## Daphnia magna APZ42_011719 (Caspase-8) [A0A162SYM9]

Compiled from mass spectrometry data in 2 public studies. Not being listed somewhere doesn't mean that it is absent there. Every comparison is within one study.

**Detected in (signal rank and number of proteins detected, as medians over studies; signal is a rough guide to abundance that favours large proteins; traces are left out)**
• whole organism  #680 of 2300 (1 study)
• gut  #1100 of 5000 (1 study)
• whole body  #1800 of 4400 (1 study)